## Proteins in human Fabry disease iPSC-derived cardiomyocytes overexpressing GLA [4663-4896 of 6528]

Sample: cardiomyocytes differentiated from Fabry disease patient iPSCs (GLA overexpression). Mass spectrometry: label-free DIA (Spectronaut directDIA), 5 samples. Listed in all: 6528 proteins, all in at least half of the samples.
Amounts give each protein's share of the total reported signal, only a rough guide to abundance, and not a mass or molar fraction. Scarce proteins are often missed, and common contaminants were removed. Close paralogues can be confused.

| Symbol | Protein name | Abundance (ppm) |
| --- | --- | --- |
| PDK3 | [Pyruvate dehydrogenase (acetyl-transferring)] kinase isozyme 3, mitochondrial | 11 |
| TMEM201 | Transmembrane protein 201 | 11 |
| VPS41 | Vacuolar protein sorting-associated protein 41 homolog | 11 |
| PPP1R2 | Protein phosphatase inhibitor 2 | 11 |
| POLR1A | DNA-directed RNA polymerase I subunit RPA1 | 11 |
| GET4 | Golgi to ER traffic protein 4 homolog | 10 |
| MIA2 | Melanoma inhibitory activity protein 2 | 10 |
| TRAPPC8 | Trafficking protein particle complex subunit 8 | 10 |
| DCAF16 | DDB1- and CUL4-associated factor 16 | 10 |
| PUM2 | Pumilio homolog 2 | 10 |
| NELFA | Negative elongation factor A | 10 |
| SRPX2 | Sushi repeat-containing protein SRPX2 | 10 |
| CELF1 | CUGBP Elav-like family member 1 | 10 |
| LZTS1 | Leucine zipper putative tumor suppressor 1 | 10 |
| PRTFDC1 | Phosphoribosyltransferase domain-containing protein 1 | 10 |
| GDPGP1 | GDP-D-glucose phosphorylase 1 | 10 |
| BAIAP2L1 | BAR/IMD domain-containing adapter protein 2-like 1 | 10 |
| GAN | Gigaxonin | 10 |
| ITSN2 | Intersectin-2 | 10 |
| CDC123 | Translation initiation factor eIF2 assembly protein | 10 |
| FAS | Tumor necrosis factor receptor superfamily member 6 | 10 |
| LENG1 | Leukocyte receptor cluster member 1 | 10 |
| UPP1 | Uridine phosphorylase 1 | 10 |
| TOMM5 | Mitochondrial import receptor subunit TOM5 homolog | 10 |
| GNB1L | Guanine nucleotide-binding protein subunit beta-like protein 1 | 10 |
| SZRD1 | SUZ RNA-binding domain-containing | 10 |
| GTF2H4 | General transcription factor IIH subunit 4 | 10 |
| PLEKHG3 | Pleckstrin homology domain-containing family G member 3 | 10 |
| RPRD2 | Regulation of nuclear pre-mRNA domain-containing protein 2 | 10 |
| NADSYN1 | Glutamine-dependent NAD(+) synthetase | 10 |
| FCHO2 | F-BAR domain only protein 2 | 10 |
| CHSY3 | Chondroitin sulfate synthase 3 | 10 |
| MRPL32 | Large ribosomal subunit protein bL32m | 10 |
| ANTXR1 | Anthrax toxin receptor 1 | 10 |
| NOL10 | Nucleolar protein 10 | 10 |
| DNAJC19 | Mitochondrial import inner membrane translocase subunit TIM14 | 10 |
| MIB1 | E3 ubiquitin-protein ligase MIB1 | 10 |
| RFT1 | Man(5)GlcNAc(2)-PP-dolichol translocation protein RFT1 | 10 |
| BRI3BP | BRI3-binding protein | 10 |
| NOL8 | Nucleolar protein 8 | 10 |
| TBC1D10B | TBC1 domain family member 10B | 10 |
| MRFAP1 | MORF4 family-associated protein 1 | 10 |
| ZMAT2 | Zinc finger matrin-type protein 2 | 10 |
| TUSC3 | Dolichyl-diphosphooligosaccharide--protein glycosyltransferase subunit TUSC3 | 10 |
| UACA | Uveal autoantigen with coiled-coil domains and ankyrin repeats | 10 |
| UCK2 | Uridine-cytidine kinase 2 | 10 |
| ALPL | Alkaline phosphatase, tissue-nonspecific isozyme | 10 |
| PCDHA12 | Protocadherin alpha-12 | 10 |
| BHMT | Betaine--homocysteine S-methyltransferase 1 | 10 |
| TBC1D22A | TBC1 domain family member 22A | 10 |
| RNF113A | E3 ubiquitin-protein ligase RNF113A | 10 |
| AFG2A | ATPase family gene 2 protein homolog A | 10 |
| TPRG1L | Tumor protein p63-regulated gene 1-like protein | 10 |
| RABL2A/RABL2B | Rab-like protein 2A | 10 |
| RAB8B | Ras-related protein Rab-8B | 10 |
| PPFIBP2 | Liprin-beta-2 | 10 |
| HTRA3 | Serine protease HTRA3 | 10 |
| TMEM132A | Transmembrane protein 132A | 10 |
| ERAL1 | GTPase Era, mitochondrial | 10 |
| ASF1A | Histone chaperone ASF1A | 10 |
| INTS4 | Integrator complex subunit 4 | 10 |
| ESF1 | ESF1 homolog | 10 |
| ANAPC1 | Anaphase-promoting complex subunit 1 | 10 |
| C6orf120 | UPF0669 protein C6orf120 | 10 |
| MLST8 | Target of rapamycin complex subunit LST8 | 10 |
| MBOAT7 | Membrane-bound acylglycerophosphatidylinositol O-acyltransferase MBOAT7 | 10 |
| TOR2A | Torsin-2A | 10 |
| PLEKHO2 | Pleckstrin homology domain-containing family O member 2 | 10 |
| EXD2 | Exonuclease 3'-5' domain-containing protein 2 | 10 |
| CC2D1B | Coiled-coil and C2 domain-containing protein 1B | 10 |
| RBM26 | RNA-binding protein 26 | 10 |
| ZC3H14 | Zinc finger CCCH domain-containing protein 14 | 10 |
| ATP13A3 | Polyamine-transporting ATPase 13A3 | 10 |
| TSC22D3 | TSC22 domain family protein 3 | 10 |
| ARHGEF16 | Rho guanine nucleotide exchange factor 16 | 10 |
| GINS3 | DNA replication complex GINS protein PSF3 | 10 |
| PDE3A | cGMP-inhibited 3',5'-cyclic phosphodiesterase 3A | 10 |
| ATXN3 | Ataxin-3 | 10 |
| ZNHIT2 | Zinc finger HIT domain-containing protein 2 | 10 |
| ARID2 | AT-rich interactive domain-containing protein 2 | 10 |
| POP4 | Ribonuclease P protein subunit p29 | 10 |
| OXNAD1 | Oxidoreductase NAD-binding domain-containing protein 1 | 10 |
| RTN4IP1 | NAD(P)H oxidoreductase RTN4IP1, mitochondrial | 10 |
| OARD1 | ADP-ribose glycohydrolase OARD1 | 10 |
| PALS1 | Protein PALS1 | 10 |
| ITGA9 | Integrin alpha-9 | 10 |
| DYRK1A | Dual specificity tyrosine-phosphorylation-regulated kinase 1A | 10 |
| MCAT | Malonyl-CoA-acyl carrier protein transacylase, mitochondrial | 10 |
| SMARCAD1 | SWI/SNF-related matrix-associated actin-dependent regulator of chromatin subfamily A containing DEAD/H box 1 | 10 |
| GLMP | Glycosylated lysosomal membrane protein | 10 |
| HDAC7 | Histone deacetylase 7 | 10 |
| SLC31A1 | High affinity copper uptake protein 1 | 10 |
| TRIM63 | E3 ubiquitin-protein ligase TRIM63 | 10 |
| VPS50 | Syndetin | 10 |
| UBR5 | E3 ubiquitin-protein ligase UBR5 | 10 |
| QSOX1 | Sulfhydryl oxidase 1 | 10 |
| MARS2 | Methionine--tRNA ligase, mitochondrial | 10 |
| CD200 | OX-2 membrane glycoprotein | 10 |
| CCDC134 | Coiled-coil domain-containing protein 134 | 9.9 |
| SYNJ2 | Synaptojanin-2 | 9.9 |
| SGTB | Small glutamine-rich tetratricopeptide repeat-containing protein beta | 9.9 |
| PHF6 | PHD finger protein 6 | 9.9 |
| MBD2 | Methyl-CpG-binding domain protein 2 | 9.9 |
| METTL13 | eEF1A lysine and N-terminal methyltransferase | 9.9 |
| CIAO3 | Cytosolic iron-sulfur assembly component 3 | 9.9 |
| NFIB | Isoform of O00712, Nuclear factor 1 | 9.9 |
| PCID2 | PCI domain-containing protein 2 | 9.9 |
| ALG3 | Dol-P-Man:Man(5)GlcNAc(2)-PP-Dol alpha-1,3-mannosyltransferase | 9.9 |
| RASA3 | Ras GTPase-activating protein 3 | 9.9 |
| B2M | Isoform of P61769, Beta-2-microglobulin | 9.9 |
| ALDH1A3 | Retinaldehyde dehydrogenase 3 | 9.9 |
| ICAM1 | Intercellular adhesion molecule 1 | 9.9 |
| LYRM4 | LYR motif-containing protein 4 | 9.9 |
| COL8A1 | Collagen alpha-1(VIII) chain | 9.8 |
| YTHDF1 | YTH domain-containing family protein 1 | 9.8 |
| TRAF4 | TNF receptor-associated factor 4 | 9.8 |
| TENM3 | Teneurin-3 | 9.8 |
| SLC25A15 | Mitochondrial ornithine transporter 1 | 9.8 |
| EML3 | Echinoderm microtubule-associated protein-like 3 | 9.8 |
| ADAMTSL4 | ADAMTS-like protein 4 | 9.8 |
| RRP1B | Ribosomal RNA processing protein 1 homolog B | 9.8 |
| TMCC3 | Transmembrane and coiled-coil domain protein 3 | 9.8 |
| WDR55 | WD repeat-containing protein 55 | 9.8 |
| PAXBP1 | PAX3- and PAX7-binding protein 1 | 9.8 |
| ORMDL3 | ORM1-like protein 3 | 9.8 |
| CAPN7 | Calpain-7 | 9.8 |
| EXOSC7 | Exosome complex component RRP42 | 9.8 |
| MBNL2 | Muscleblind-like protein 2 | 9.7 |
| METTL16 | RNA N(6)-adenosine-methyltransferase METTL16 | 9.7 |
| MECP2 | Methyl-CpG-binding protein 2 | 9.7 |
| ARHGEF18 | Rho guanine nucleotide exchange factor 18 | 9.7 |
| SMG1 | Serine/threonine-protein kinase SMG1 | 9.7 |
| FILIP1L | Filamin A-interacting protein 1-like | 9.7 |
| LIG4 | DNA ligase 4 | 9.7 |
| MEPCE | 7SK snRNA methylphosphate capping enzyme | 9.7 |
| NELFE | Negative elongation factor E | 9.7 |
| CARMIL1 | F-actin-uncapping protein LRRC16A | 9.7 |
| MAPDA | N6-Methyl-AMP deaminase | 9.7 |
| ADGRL2 | Adhesion G protein-coupled receptor L2 | 9.7 |
| PARD3 | Partitioning defective 3 homolog | 9.7 |
| COL26A1 | Collagen alpha-1(XXVI) chain | 9.7 |
| TRIM54 | Tripartite motif-containing protein 54 | 9.7 |
| ALKBH7 | Alpha-ketoglutarate-dependent dioxygenase alkB homolog 7, mitochondrial | 9.7 |
| UTP11 | Probable U3 small nucleolar RNA-associated protein 11 | 9.7 |
| DPY19L3 | Protein C-mannosyl-transferase DPY19L3 | 9.7 |
| AP4M1 | AP-4 complex subunit mu-1 | 9.7 |
| DNAAF9 | Dynein axonemal assembly factor 9 | 9.7 |
| TTL | Tubulin--tyrosine ligase | 9.7 |
| POLR3F | DNA-directed RNA polymerase III subunit RPC6 | 9.7 |
| PKIA | cAMP-dependent protein kinase inhibitor alpha | 9.7 |
| MSI1 | RNA-binding protein Musashi homolog 1 | 9.6 |
| NUP35 | Nucleoporin NUP35 | 9.6 |
| DTD1 | D-aminoacyl-tRNA deacylase 1 | 9.6 |
| ETFRF1 | Electron transfer flavoprotein regulatory factor 1 | 9.6 |
| HSCB | Iron-sulfur cluster co-chaperone protein HscB | 9.6 |
| PSTPIP2 | Proline-serine-threonine phosphatase-interacting protein 2 | 9.6 |
| AKR1C1 | Aldo-keto reductase family 1 member C1 | 9.6 |
| CD9 | CD9 antigen | 9.6 |
| CPNE2 | Copine-2 | 9.6 |
| GNL3L | Guanine nucleotide-binding protein-like 3-like protein | 9.6 |
| MLLT1 | Protein ENL | 9.6 |
| CDC27 | Cell division cycle protein 27 homolog | 9.6 |
| STK3 | Serine/threonine-protein kinase 3 | 9.6 |
| RSF1 | Remodeling and spacing factor 1 | 9.6 |
| NOP10 | H/ACA ribonucleoprotein complex subunit 3 | 9.5 |
| C3orf38 | Uncharacterized protein C3orf38 | 9.5 |
| CUEDC1 | CUE domain-containing protein 1 | 9.5 |
| PRR15 | Proline-rich protein 15 | 9.5 |
| UTP6 | U3 small nucleolar RNA-associated protein 6 homolog | 9.5 |
| REEP3 | Receptor expression-enhancing protein 3 | 9.5 |
| TMEM14C | Transmembrane protein 14C | 9.5 |
| RASAL2 | Ras GTPase-activating protein nGAP | 9.5 |
| SH3PXD2A | SH3 and PX domain-containing protein 2A | 9.5 |
| B4GALT4 | Beta-1,4-galactosyltransferase 4 | 9.5 |
| MED15 | Mediator of RNA polymerase II transcription subunit 15 | 9.5 |
| GBA2 | Non-lysosomal glucosylceramidase | 9.5 |
| DYNC1I1 | Cytoplasmic dynein 1 intermediate chain 1 | 9.5 |
| DDX52 | Probable ATP-dependent RNA helicase DDX52 | 9.5 |
| UXT | Protein UXT | 9.5 |
| MDN1 | Midasin | 9.5 |
| PARL | Presenilin-associated rhomboid-like protein, mitochondrial | 9.5 |
| TIMM10B | Mitochondrial import inner membrane translocase subunit Tim10 B | 9.5 |
| ANLN | Anillin | 9.5 |
| NUCKS1 | Nuclear ubiquitous casein and cyclin-dependent kinase substrate 1 | 9.5 |
| NCAPH | Condensin complex subunit 2 | 9.4 |
| CACTIN | Splicing factor Cactin | 9.4 |
| BOLA1 | BolA-like protein 1 | 9.4 |
| HGSNAT | Heparan-alpha-glucosaminide N-acetyltransferase | 9.4 |
| SOAT1 | Sterol O-acyltransferase 1 | 9.4 |
| CCDC43 | Coiled-coil domain-containing protein 43 | 9.4 |
| CTF1 | Cardiotrophin-1 | 9.4 |
| CLCN7 | H(+)/Cl(-) exchange transporter 7 | 9.4 |
| SGCB | Beta-sarcoglycan | 9.4 |
| MMP23B | Matrix metalloproteinase-23 | 9.4 |
| KIAA1191 | Putative monooxygenase p33MONOX | 9.4 |
| PYCARD | Apoptosis-associated speck-like protein containing a CARD | 9.4 |
| CERS4 | Ceramide synthase 4 | 9.4 |
| HSF1 | Heat shock factor protein 1 | 9.4 |
| H0YIV9 | Glutamyl-tRNA(Gln) amidotransferase subunit C, mitochondrial | 9.4 |
| DCAF13 | DDB1- and CUL4-associated factor 13 | 9.4 |
| WAC | WW domain-containing adapter protein with coiled-coil | 9.4 |
| FYTTD1 | UAP56-interacting factor | 9.3 |
| HECW2 | E3 ubiquitin-protein ligase HECW2 | 9.3 |
| B4GAT1 | Beta-1,4-glucuronyltransferase 1 | 9.3 |
| CST1 | Cystatin-SN | 9.3 |
| SURF1 | Surfeit locus protein 1 | 9.3 |
| METTL9 | Protein-L-histidine N-pros-methyltransferase | 9.3 |
| HTATIP2 | Protein HTATIP2 | 9.3 |
| SIRPA | Tyrosine-protein phosphatase non-receptor type substrate 1 | 9.3 |
| REPS1 | RalBP1-associated Eps domain-containing protein 1 | 9.3 |
| GALNT5 | Polypeptide N-acetylgalactosaminyltransferase 5 | 9.3 |
| ATRN | Attractin | 9.3 |
| IGF1R | Insulin-like growth factor 1 receptor | 9.3 |
| PNPLA4 | Patatin-like phospholipase domain-containing protein 4 | 9.3 |
| AFF4 | AF4/FMR2 family member 4 | 9.3 |
| SLC35B2 | Adenosine 3'-phospho 5'-phosphosulfate transporter 1 | 9.3 |
| USP19 | Ubiquitin carboxyl-terminal hydrolase 19 | 9.3 |
| ARK2N | Protein ARK2N | 9.3 |
| PHAX | Phosphorylated adapter RNA export protein | 9.3 |
| FBXW2 | F-box/WD repeat-containing protein 2 | 9.3 |
| MDC1 | Mediator of DNA damage checkpoint protein 1 | 9.2 |
| GPSM1 | G-protein-signaling modulator 1 | 9.2 |
| CDC37L1 | Hsp90 co-chaperone Cdc37-like 1 | 9.2 |
| MED25 | Mediator of RNA polymerase II transcription subunit 25 | 9.2 |
| FBXO21 | F-box only protein 21 | 9.2 |
| IL6ST | Interleukin-6 receptor subunit beta | 9.2 |
| ARFIP2 | Arfaptin-2 | 9.2 |
| AGA | N(4)-(beta-N-acetylglucosaminyl)-L-asparaginase | 9.2 |
| TDG | G/T mismatch-specific thymine DNA glycosylase | 9.2 |
| KTI12 | Protein KTI12 homolog | 9.2 |
| ZDHHC5 | Palmitoyltransferase ZDHHC5 | 9.2 |
| SRCAP | Helicase SRCAP | 9.2 |
| ANO1 | Anoctamin-1 | 9.2 |
| MARK2 | Serine/threonine-protein kinase MARK2 | 9.2 |